Title: Ppp2ca – Serine/threonine-protein phosphatase 2A catalytic subunit alpha isoform in Rattus norvegicus

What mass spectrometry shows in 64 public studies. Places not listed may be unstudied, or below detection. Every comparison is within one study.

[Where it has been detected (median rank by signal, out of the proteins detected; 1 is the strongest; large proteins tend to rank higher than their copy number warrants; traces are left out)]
- cortical neurons  #230 of 4700 (1 study)
- medial amygdala  #260 of 4500 (1 study)
- neocortex  #370 of 3300 (1 study)
- INS-1E cells  #620 of 6300 (2 studies, 540 to 700)
- right ventricle  #580 of 5300 (1 study)
- frontal cortex  #680 of 6700 (1 study)
- retina  #220 of 690 (1 study)
- blood  #320 of 1400 (1 study)
- right atrium  #680 of 5700 (1 study)
- skeletal muscle  #460 of 2600 (2 studies, 450 to 470)
- left atrium  #680 of 5600 (1 study)
- left ventricle  #680 of 5400 (1 study)
- astrocytes  #440 of 2200 (2 studies, 410 to 460)
- oligodendrocyte precursor cells  #560 of 3400 (1 study)
- lung  #600 of 3900 (2 studies, 600 to 610)
- hippocampus  #660 of 4000 (9 studies, middle half 330 to 700)
- spinal dorsal horn  #440 of 1700 (1 study)
- atrial cardiomyocytes  #710 of 4400 (1 study)
- plantaris muscle  #380 of 1100 (1 study)
- cardiomyocytes  #770 of 3500 (4 studies, 560 to 940)
- spleen  #680 of 2600 (1 study)
- heart  #950 of 4400 (7 studies, 390 to 3600)
- submandibular gland  #990 of 4700 (1 study)
- cardiac fibroblasts  #770 of 2800 (1 study)
- RCS cells  #890 of 3400 (1 study)
- C6 cells  #480 of 770 (1 study)
- cardiomyocyte-neuron co-culture  #870 of 2500 (1 study)
- muscle  #680 of 1400 (1 study)
- spinal cord  #1300 of 4600 (2 studies)
- testis  #1100 of 3000 (4 studies, 620 to 2200)
- lateral septum  #1200 of 3800 (1 study)
- kidney  #1300 of 4000 (4 studies, 750 to 2400)
- PC12 cells  #1300 of 3700 (2 studies, 800 to 1700)
- brain  #1200 of 3000 (6 studies, 280 to 1900)
- liver  #1300 of 3400 (5 studies, 980 to 1400)
- nucleus accumbens  #1700 of 5900 (2 studies, 390 to 3000)
- kidney tubules  #2000 of 5900 (1 study)
- bone marrow mesenchymal stromal cells  #2200 of 7300 (1 study)
- glomerulus  #2100 of 6200 (1 study)
- medial prefrontal cortex  #2000 of 4500 (1 study)
- INS-1 cells  #2400 of 4600 (1 study)
- neurointermediate lobe of pituitary  #3000 of 7400 (2 studies, 3000 to 3100)
- heart primordium  #3200 of 7200 (1 study)
- primitive heart tube  #3400 of 7100 (1 study)
- trigeminal ganglion  #2900 of 4800 (1 study)

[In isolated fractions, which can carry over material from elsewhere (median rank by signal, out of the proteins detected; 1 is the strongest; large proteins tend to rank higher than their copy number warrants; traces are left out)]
- INS-1E cells, cytoplasm  #580 of 6800 (1 study)
- cultured neurons, membranes  #380 of 2300 (1 study)
- INS-1E cells, nucleus  #910 of 9300 (1 study)
- frontal cortex, synaptosomes  #830 of 6700 (1 study)
- striatum, membranes  #530 of 2400 (1 study)
- cultured neuronal cells, culture medium  #650 of 2900 (1 study)
- INS-1E cells, membranes  #2300 of 9300 (1 study)

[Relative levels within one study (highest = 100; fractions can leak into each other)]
- brain 100, skeletal muscle 46, heart 38, lung 32, down to liver 19
- fractions of INS-1E cells: cytoplasm 100, whole 74, nucleus 66, membranes 11

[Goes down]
- Torin1 vs untreated, Fam134a/b/c triple knockout — rat RCS chondrosarcoma cells — 1.6x (n=4)
- Torin1 vs untreated, Tex264 knockout — rat RCS chondrosarcoma cells — 1.5x (n=4)

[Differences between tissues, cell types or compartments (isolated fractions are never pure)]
- synaptic vesicle fraction vs synaptosome fraction — Rattus norvegicus brain — 12x lower (n=3)
- brain vs liver — Rattus norvegicus — quantified only in brain (n=3)
- defect callus with scaffold vs contralateral bone, diabetic rats, 21 days — femoral bone tissue of rats — 1.5x lower (n=4)
- membrane fraction vs total lysate — Rattus norvegicus INS-1E cells — 7.4x lower (n=3)
- liver vs brain — Rattus norvegicus — 5.6x lower (n=8, technical repeats)
- skeletal muscle vs liver, both fresh frozen — Rattus norvegicus — 3.1x higher (n=4)
- leg muscle vs kidney — Rattus norvegicus — 1.6x higher (n=4)